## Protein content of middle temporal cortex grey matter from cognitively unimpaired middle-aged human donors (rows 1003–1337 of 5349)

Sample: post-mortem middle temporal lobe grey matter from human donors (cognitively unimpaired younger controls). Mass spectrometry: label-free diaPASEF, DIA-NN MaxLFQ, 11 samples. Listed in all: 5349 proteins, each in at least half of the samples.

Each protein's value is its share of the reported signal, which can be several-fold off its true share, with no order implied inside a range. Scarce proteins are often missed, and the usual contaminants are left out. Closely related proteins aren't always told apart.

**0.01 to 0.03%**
Gene name,Protein id,Protein name
A2M,P01023,Alpha-2-macroglobulin
ABHD10,Q9NUJ1,"Palmitoyl-protein thioesterase ABHD10, mitochondrial"
ABLIM2,Q6H8Q1,Actin-binding LIM protein 2
ACADVL,P49748,"Very long-chain specific acyl-CoA dehydrogenase, mitochondrial"
ACTR3B,Q9P1U1,Actin-related protein 3B
AGAP2,Q99490,"Arf-GAP with GTPase, ANK repeat and PH domain-containing protein 2"
AGL,P35573,Glycogen debranching enzyme
AGTPBP1,Q9UPW5,Cytosolic carboxypeptidase 1
AHCYL2,Q96HN2,Adenosylhomocysteinase 3
AHNAK,Q09666,Neuroblast differentiation-associated protein AHNAK
AK3,Q9UIJ7,"GTP:AMP phosphotransferase AK3, mitochondrial"
AKAP12,Q02952,A-kinase anchor protein 12
AKR7A2,O43488,Aflatoxin B1 aldehyde reductase member 2
ALCAM,Q13740,CD166 antigen
ALDH7A1,P49419,Alpha-aminoadipic semialdehyde dehydrogenase
ANXA2,P07355,Annexin A2
APOA1,P02647,Apolipoprotein A-I
APOL2,Q9BQE5,Apolipoprotein L2
APPL2,Q8NEU8,DCC-interacting protein 13-beta
ARF6,P62330,ADP-ribosylation factor 6
ARFGEF3,Q5TH69,Brefeldin A-inhibited guanine nucleotide-exchange protein 3
ARHGAP26,Q9UNA1,Rho GTPase-activating protein 26
ARL15,Q9NXU5,ADP-ribosylation factor-like protein 15
ARL2,P36404,ADP-ribosylation factor-like protein 2
ARMC1,Q9NVT9,Armadillo repeat-containing protein 1
ARMC10,Q8N2F6,Armadillo repeat-containing protein 10
ARPC5,O15511,Actin-related protein 2/3 complex subunit 5
ATCAY,Q86WG3,Caytaxin
ATP1B3,P54709,Sodium/potassium-transporting ATPase subunit beta-3
ATP6V1F,Q16864,V-type proton ATPase subunit F
AUH,Q13825,"Methylglutaconyl-CoA hydratase, mitochondrial"
AVL9,Q8NBF6,Late secretory pathway protein AVL9 homolog
BCKDHA,P12694,"2-oxoisovalerate dehydrogenase subunit alpha, mitochondrial"
BCL2L13,Q9BXK5,Bcl-2-like protein 13
BLVRB,P30043,Flavin reductase (NADPH)
BRAF,H7C560,"Isoform of P15056, non-specific serine/threonine protein kinase"
C3,P01024,Complement C3
CACNB4,O00305,Voltage-dependent L-type calcium channel subunit beta-4
CACYBP,Q9HB71,Calcyclin-binding protein
CALB2,P22676,Calretinin
CAMK1D,Q8IU85,Calcium/calmodulin-dependent protein kinase type 1D
CAMK4,Q16566,Calcium/calmodulin-dependent protein kinase type IV
CAPN1,P07384,Calpain-1 catalytic subunit
CAPN2,P17655,Calpain-2 catalytic subunit
CASK,O14936,Peripheral plasma membrane protein CASK
CASKIN1,Q8WXD9,Caskin-1
CCDC22,O60826,Coiled-coil domain-containing protein 22
CCDC6,Q16204,Coiled-coil domain-containing protein 6
CDH2,P19022,Cadherin-2
CDS2,O95674,Phosphatidate cytidylyltransferase 2
CHMP4B,Q9H444,Charged multivesicular body protein 4b
CKAP5,Q14008,Cytoskeleton-associated protein 5
CLVS2,Q5SYC1,Clavesin-2
CNTN4,Q8IWV2,Contactin-4
COL4A2,P08572,Collagen alpha-2(IV) chain
COPA,P53621,Coatomer subunit alpha
COPB2,P35606,Coatomer subunit beta'
COPS2,P61201,COP9 signalosome complex subunit 2
COPS3,Q9UNS2,COP9 signalosome complex subunit 3
COPS5,Q92905,COP9 signalosome complex subunit 5
COPS7A,Q9UBW8,COP9 signalosome complex subunit 7a
CORO1B,Q9BR76,Coronin-1B
CORO1C,Q9ULV4,Coronin-1C
COX6A1,P12074,"Cytochrome c oxidase subunit 6A1, mitochondrial"
CPE,P16870,Carboxypeptidase E
CPLX1,O14810,Complexin-1
CPNE5,A0A0J9YWA1,"Isoform of Q9HCH3, Copine 5"
CRAT,P43155,Carnitine O-acetyltransferase
CRYL1,Q9Y2S2,Lambda-crystallin homolog
CSDE1,O75534,Cold shock domain-containing protein E1
CSPG5,O95196,Chondroitin sulfate proteoglycan 5
CST3,P01034,Cystatin-C
CSTB,P04080,Cystatin-B
CTBP1,Q13363,C-terminal-binding protein 1
CUL2,Q13617,Cullin-2
CUL3,Q13618,Cullin-3
CYTH3,O43739,Cytohesin-3
DBT,P11182,"Lipoamide acyltransferase component of branched-chain alpha-keto acid dehydrogenase complex, mitochondrial"
DCLK2,Q8N568,Serine/threonine-protein kinase DCLK2
DCTN4,Q9UJW0,Dynactin subunit 4
DDOST,P39656,Dolichyl-diphosphooligosaccharide--protein glycosyltransferase 48 kDa subunit
DDX1,Q92499,ATP-dependent RNA helicase DDX1
DDX17,Q92841,Probable ATP-dependent RNA helicase DDX17
DDX6,P26196,Probable ATP-dependent RNA helicase DDX6
DGKB,Q9Y6T7,Diacylglycerol kinase beta
DGKG,P49619,Diacylglycerol kinase gamma
DHRS7,Q9Y394,Dehydrogenase/reductase SDR family member 7
DIRAS1,O95057,GTP-binding protein Di-Ras1
DLGAP1,O14490,Disks large-associated protein 1
DNAJC11,Q9NVH1,DnaJ homolog subfamily C member 11
DYNC1LI1,Q9Y6G9,Cytoplasmic dynein 1 light intermediate chain 1
EHBP1,Q8NDI1,EH domain-binding protein 1
EIF3E,P60228,Eukaryotic translation initiation factor 3 subunit E
EIF3K,Q9UBQ5,Eukaryotic translation initiation factor 3 subunit K
EIPR1,Q53HC9,EARP and GARP complex-interacting protein 1
ELOB,Q15370,Elongin-B
ENDOD1,O94919,Endonuclease domain-containing 1 protein
EPDR1,Q9UM22,Mammalian ependymin-related protein 1
EPHA4,P54764,Ephrin type-A receptor 4
ERC2,O15083,ERC protein 2
ERLIN2,O94905,Erlin-2
ETF1,P62495,Eukaryotic peptide chain release factor subunit 1
ETFB,P38117,Electron transfer flavoprotein subunit beta
FABP3,P05413,"Fatty acid-binding protein, heart"
FECH,P22830,"Ferrochelatase, mitochondrial"
FGA,P02671,Fibrinogen alpha chain
FGB,P02675,Fibrinogen beta chain
FGG,P02679,Fibrinogen gamma chain
FKBP2,P26885,Peptidyl-prolyl cis-trans isomerase FKBP2
FKBP4,Q02790,Peptidyl-prolyl cis-trans isomerase FKBP4
FMNL2,Q96PY5,Formin-like protein 2
FN3K,Q9H479,Fructosamine-3-kinase
FSD1L,Q9BXM9,FSD1-like protein
FUNDC2,Q9BWH2,FUN14 domain-containing protein 2
FUS,P35637,RNA-binding protein FUS
G6PD,P11413,Glucose-6-phosphate 1-dehydrogenase
GABBR1,Q9UBS5,Gamma-aminobutyric acid type B receptor subunit 1
GABBR2,O75899,Gamma-aminobutyric acid type B receptor subunit 2
GABRB2,P47870,Gamma-aminobutyric acid receptor subunit beta-2
GARS1,P41250,Glycine--tRNA ligase
GATD3B,A0A0B4J2D5,"Putative glutamine amidotransferase-like class 1 domain-containing protein 3B, mitochondrial"
GDA,Q9Y2T3,Guanine deaminase
GHITM,Q9H3K2,Growth hormone-inducible transmembrane protein
GNAI3,P08754,Guanine nucleotide-binding protein G(i) subunit alpha-3
GNG7,O60262,Guanine nucleotide-binding protein G(I)/G(S)/G(O) subunit gamma-7
GPR37L1,O60883,G-protein coupled receptor 37-like 1
GPX1,P07203,Glutathione peroxidase 1
GPX4,P36969,Phospholipid hydroperoxide glutathione peroxidase GPX4
GRK2,P25098,Beta-adrenergic receptor kinase 1
GRPEL1,Q9HAV7,"GrpE protein homolog 1, mitochondrial"
GSK3B,P49841,Glycogen synthase kinase-3 beta
GSR,P00390,"Glutathione reductase, mitochondrial"
GSTK1,Q9Y2Q3,Glutathione S-transferase kappa 1
GUCY1B1,Q02153,Guanylate cyclase soluble subunit beta-1
H1-0,P07305,Histone H1.0
HACD3,Q9P035,Very-long-chain (3R)-3-hydroxyacyl-CoA dehydratase 3
HADH,Q16836,"Hydroxyacyl-coenzyme A dehydrogenase, mitochondrial"
HAGH,Q16775,"Hydroxyacylglutathione hydrolase, mitochondrial"
HARS1,P12081,"Histidine--tRNA ligase, cytoplasmic"
HINT3,Q9NQE9,Adenosine 5'-monophosphoramidase HINT3
HMOX2,A0A087WT44,"Isoform of P30519, heme oxygenase (biliverdin-producing)"
HNRNPL,P14866,Heterogeneous nuclear ribonucleoprotein L
HOOK3,H0YDM4,"Isoform of Q86VS8, Hook microtubule tethering protein 3"
HPCAL4,Q9UM19,Hippocalcin-like protein 4
HPRT1,P00492,Hypoxanthine-guanine phosphoribosyltransferase
HSD17B4,P51659,Peroxisomal multifunctional enzyme type 2
HTT,P42858,Huntingtin
HYOU1,Q9Y4L1,Hypoxia up-regulated protein 1
IARS2,Q9NSE4,"Isoleucine--tRNA ligase, mitochondrial"
ILF2,Q12905,Interleukin enhancer-binding factor 2
ILF3,Q12906,Interleukin enhancer-binding factor 3
IPO5,O00410,Importin-5
IQSEC1,A0A3B3IRZ4,"Isoform of Q6DN90, IQ motif and Sec7 domain ArfGEF 1"
ITGB8,P26012,Integrin beta-8
IVD,P26440,"Isovaleryl-CoA dehydrogenase, mitochondrial"
KHDRBS1,Q07666,"KH domain-containing, RNA-binding, signal transduction-associated protein 1"
KIF13B,Q9NQT8,Kinesin-like protein KIF13B
KIF1A,Q12756,Kinesin-like protein KIF1A
KIF21A,Q7Z4S6,Kinesin-like protein KIF21A
KIF3B,O15066,Kinesin-like protein KIF3B
KLC1,Q07866,Kinesin light chain 1
KPNA3,O00505,Importin subunit alpha-4
LARP1,Q6PKG0,La-related protein 1
LGI1,O95970,Leucine-rich glioma-inactivated protein 1
LINGO1,Q96FE5,Leucine-rich repeat and immunoglobulin-like domain-containing nogo receptor-interacting protein 1
LRRC59,Q96AG4,Leucine-rich repeat-containing protein 59
LTA4H,P09960,Leukotriene A-4 hydrolase
LZTFL1,Q9NQ48,Leucine zipper transcription factor-like protein 1
MADD,Q8WXG6,MAP kinase-activating death domain protein
MAP2K4,P45985,Dual specificity mitogen-activated protein kinase kinase 4
MBLAC2,Q68D91,Acyl-coenzyme A thioesterase MBLAC2
MBOAT7,Q96N66,Membrane-bound acylglycerophosphatidylinositol O-acyltransferase MBOAT7
MCU,Q8NE86,"Calcium uniporter protein, mitochondrial"
ME1,P48163,NADP-dependent malic enzyme
MFSD4A,Q8N468,Major facilitator superfamily domain-containing protein 4A
MGLL,Q99685,Monoglyceride lipase
MICAL3,Q7RTP6,[F-actin]-monooxygenase MICAL3
MLC1,Q15049,Membrane protein MLC1
MT-CO1,P00395,Cytochrome c oxidase subunit 1
MT-ND5,P03915,NADH-ubiquinone oxidoreductase chain 5
MTCL3,Q5TF21,Microtubule cross-linking factor 3
MTPN,P58546,Myotrophin
MYO18A,Q92614,Unconventional myosin-XVIIIa
NARS1,O43776,"Asparagine--tRNA ligase, cytoplasmic"
NCKIPSD,Q9NZQ3,NCK-interacting protein with SH3 domain
NCS1,P62166,Neuronal calcium sensor 1
NDUFA7,O95182,NADH dehydrogenase [ubiquinone] 1 alpha subcomplex subunit 7
NDUFAB1,O14561,"Acyl carrier protein, mitochondrial"
NDUFB6,O95139,NADH dehydrogenase [ubiquinone] 1 beta subcomplex subunit 6
NEBL,O76041,Nebulette
NFS1,Q9Y697,Cysteine desulfurase
NIPSNAP3A,Q9UFN0,Protein NipSnap homolog 3A
NONO,Q15233,Non-POU domain-containing octamer-binding protein
NRAS,P01111,GTPase NRas
NRXN1,Q9ULB1,Neurexin-1
NT5DC3,Q86UY8,5'-nucleotidase domain-containing protein 3
NUDC,Q9Y266,Nuclear migration protein nudC
OGA,O60502,Protein O-GlcNAcase
OPA3,Q9H6K4,Optic atrophy 3 protein
OSBPL1A,Q9BXW6,Oxysterol-binding protein-related protein 1
PABPC4,Q13310,Polyadenylate-binding protein 4
PALM2AKAP2,Q9Y2D5,PALM2-AKAP2 fusion protein
PARK7,Q99497,Parkinson disease protein 7
PCCA,P05165,"Propionyl-CoA carboxylase alpha chain, mitochondrial"
PCCB,P05166,"Propionyl-CoA carboxylase beta chain, mitochondrial"
PCNX3,Q9H6A9,Pecanex-like protein 3
PDE1B,Q01064,"Dual specificity calcium/calmodulin-dependent 3',5'-cyclic nucleotide phosphodiesterase 1B"
PDIA6,Q15084,Protein disulfide-isomerase A6
PEX5L,Q8IYB4,PEX5-related protein
PGAM5,Q96HS1,"Serine/threonine-protein phosphatase PGAM5, mitochondrial"
PGM1,P36871,Phosphoglucomutase-1
PITHD1,Q9GZP4,PITH domain-containing protein 1
PLD3,Q8IV08,5'-3' exonuclease PLD3
PLPBP,O94903,Pyridoxal phosphate homeostasis protein
PLPP3,O14495,Phospholipid phosphatase 3
POLR2A,P24928,DNA-directed RNA polymerase II subunit RPB1
PON2,A0A0J9YXF2,"Isoform of Q15165, Paraoxonase"
PPFIA3,O75145,Liprin-alpha-3
PPFIA4,A0A8I5QJ45,"Isoform of O75335, PTPRF interacting protein alpha 4"
PPME1,Q9Y570,Protein phosphatase methylesterase 1
PPP2R5E,Q16537,Serine/threonine-protein phosphatase 2A 56 kDa regulatory subunit epsilon isoform
PREP,P48147,Prolyl endopeptidase
PRKAG1,P54619,5'-AMP-activated protein kinase subunit gamma-1
PRKCE,Q02156,Protein kinase C epsilon type
PRPSAP2,O60256,Phosphoribosyl pyrophosphate synthase-associated protein 2
PRUNE2,Q8WUY3,Protein prune homolog 2
PSMA5,P28066,Proteasome subunit alpha type-5
PSMB1,P20618,Proteasome subunit beta type-1
PSMB3,P49720,Proteasome subunit beta type-3
PSMC3,P17980,26S proteasome regulatory subunit 6A
PSMD11,O00231,26S proteasome non-ATPase regulatory subunit 11
PSMD12,O00232,26S proteasome non-ATPase regulatory subunit 12
PSMD13,Q9UNM6,26S proteasome non-ATPase regulatory subunit 13
PSMD14,O00487,26S proteasome non-ATPase regulatory subunit 14
PSMD3,O43242,26S proteasome non-ATPase regulatory subunit 3
PSMD8,P48556,26S proteasome non-ATPase regulatory subunit 8
PTGDS,P41222,Prostaglandin-H2 D-isomerase
PTK2B,Q14289,Protein-tyrosine kinase 2-beta
PTPN11,Q06124,Tyrosine-protein phosphatase non-receptor type 11
RAB8A,P61006,Ras-related protein Rab-8A
RAC3,P60763,Ras-related C3 botulinum toxin substrate 3
RACK1,P63244,Small ribosomal subunit protein RACK1
RALB,P11234,Ras-related protein Ral-B
RALY,Q9UKM9,RNA-binding protein Raly
RANBP1,P43487,Ran-specific GTPase-activating protein
RAP1B,P61224,Ras-related protein Rap-1b
RAP1GAP,P47736,Rap1 GTPase-activating protein 1
RAP1GAP2,A0A1B0GV05,"Isoform of Q684P5, RAP1 GTPase activating protein 2"
RGS6,P49758,Regulator of G-protein signaling 6
RHEB,Q15382,GTP-binding protein Rheb
RHOG,P84095,Rho-related GTP-binding protein RhoG
RMDN3,Q96TC7,Regulator of microtubule dynamics protein 3
ROCK2,O75116,Rho-associated protein kinase 2
RPL10,P27635,Large ribosomal subunit protein uL16
RPL13A,P40429,Large ribosomal subunit protein uL13
RPL24,P83731,Large ribosomal subunit protein eL24
RPL3,P39023,Large ribosomal subunit protein uL3
RPL30,P62888,Large ribosomal subunit protein eL30
RPL34,P49207,Large ribosomal subunit protein eL34
RPL35,P42766,Large ribosomal subunit protein uL29
RPL35A,P18077,Large ribosomal subunit protein eL33
RPL6,Q02878,Large ribosomal subunit protein eL6
RPL7A,P62424,Large ribosomal subunit protein eL8
RPL9,P32969,Large ribosomal subunit protein uL6
RPN1,P04843,Dolichyl-diphosphooligosaccharide--protein glycosyltransferase subunit 1
RPS11,P62280,Small ribosomal subunit protein uS17
RPS25,P62851,Small ribosomal subunit protein eS25
RPS28,P62857,Small ribosomal subunit protein eS28
RPS6,P62753,Small ribosomal subunit protein eS6
RPS7,P62081,Small ribosomal subunit protein eS7
RTCB,Q9Y3I0,RNA-splicing ligase RtcB homolog
S100A1,P23297,Protein S100-A1
SBF1,O95248,Myotubularin-related protein 5
SCAI,Q8N9R8,Protein SCAI
SCN2A,Q99250,Sodium channel protein type 2 subunit alpha
SCN3B,Q9NY72,Sodium channel regulatory subunit beta-3
SDR39U1,Q9NRG7,Epimerase family protein SDR39U1
SEC14L2,O76054,SEC14-like protein 2
SEC23A,Q15436,Protein transport protein Sec23A
SEC31A,O94979,Protein transport protein Sec31A
SELENBP1,Q13228,Methanethiol oxidase
SFXN4,Q6P4A7,Sideroflexin-4
SGIP1,Q9BQI5,SH3-containing GRB2-like protein 3-interacting protein 1
SGTB,Q96EQ0,Small glutamine-rich tetratricopeptide repeat-containing protein beta
SH3GL1,Q99961,Endophilin-A2
SHANK3,Q9BYB0,SH3 and multiple ankyrin repeat domains protein 3
SLC12A2,P55011,Solute carrier family 12 member 2
SLC25A25,Q6KCM7,Mitochondrial adenyl nucleotide antiporter SLC25A25
SLC25A27,O95847,Mitochondrial uncoupling protein 4
SLC32A1,Q9H598,Vesicular inhibitory amino acid transporter
SLC4A10,Q6U841,Sodium-driven chloride bicarbonate exchanger
SLC7A5,Q01650,Large neutral amino acids transporter small subunit 1
SLC8A1,P32418,Sodium/calcium exchanger 1
SNPH,O15079,Syntaphilin
SNRPD2,P62316,Small nuclear ribonucleoprotein Sm D2
SNTA1,Q13424,Alpha-1-syntrophin
SORT1,Q99523,Sortilin
SPRED1,Q7Z699,"Sprouty-related, EVH1 domain-containing protein 1"
SRI,P30626,Sorcin
SRSF7,Q16629,Serine/arginine-rich splicing factor 7
STAM,Q92783,Signal transducing adapter molecule 1
STIP1,P31948,Stress-induced-phosphoprotein 1
STRAP,Q9Y3F4,Serine-threonine kinase receptor-associated protein
STXBP5,Q5T5C0,Syntaxin-binding protein 5
STXBP6,Q8NFX7,Syntaxin-binding protein 6
SUCLG2,Q96I99,"Succinate--CoA ligase [GDP-forming] subunit beta, mitochondrial"
SYNCRIP,O60506,Heterogeneous nuclear ribonucleoprotein Q
SYNE1,Q8NF91,Nesprin-1
SYPL1,Q16563,Synaptophysin-like protein 1
SYT12,Q8IV01,Synaptotagmin-12
TALDO1,P37837,Transaldolase
TARDBP,Q13148,TAR DNA-binding protein 43
TFAM,Q00059,"Transcription factor A, mitochondrial"
TIMM44,O43615,Mitochondrial import inner membrane translocase subunit TIM44
TMED10,P49755,Transmembrane emp24 domain-containing protein 10
TMEM11,P17152,"Transmembrane protein 11, mitochondrial"
TMEM163,Q8TC26,Transmembrane protein 163
TMT1A,Q9H8H3,Thiol S-methyltransferase TMT1A
TNPO2,O14787,Transportin-2
TPM1,P09493,Tropomyosin alpha-1 chain
TPRG1L,Q5T0D9,Tumor protein p63-regulated gene 1-like protein
TRAPPC12,Q8WVT3,Trafficking protein particle complex subunit 12
TRAPPC3,O43617,Trafficking protein particle complex subunit 3
TSFM,P43897,"Elongation factor Ts, mitochondrial"
TSN,E9PGT1,"Isoform of Q15631, Translin"
TXNL1,O43396,Thioredoxin-like protein 1
UBE2L3,P68036,Ubiquitin-conjugating enzyme E2 L3
UNC13D,Q70J99,Protein unc-13 homolog D
UQCRB,P14927,Cytochrome b-c1 complex subunit 7
USP46,P62068,Ubiquitin carboxyl-terminal hydrolase 46
USP54,Q70EL1,Ubiquitin carboxyl-terminal hydrolase 54
USP7,Q93009,Ubiquitin carboxyl-terminal hydrolase 7
VAT1,Q99536,Synaptic vesicle membrane protein VAT-1 homolog
VTA1,Q9NP79,Vacuolar protein sorting-associated protein VTA1 homolog
YARS1,P54577,"Tyrosine--tRNA ligase, cytoplasmic"